== Mannose-1-phosphate guanyltransferase (MPG1), Candida albicans ==

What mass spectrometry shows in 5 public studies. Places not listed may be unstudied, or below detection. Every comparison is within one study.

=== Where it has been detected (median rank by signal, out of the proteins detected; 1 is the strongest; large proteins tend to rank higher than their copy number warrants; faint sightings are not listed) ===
* cultured cells — no. 160 of 3600 (3 studies, 140 to 190)
* bone marrow-derived macrophages (Mus musculus with Candida albicans) — no. 310 of 9300 (1 study)

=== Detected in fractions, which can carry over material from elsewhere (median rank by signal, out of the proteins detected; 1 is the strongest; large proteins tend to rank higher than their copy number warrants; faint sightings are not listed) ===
* cultured cells, mitochondria — no. 190 of 2000 (1 study)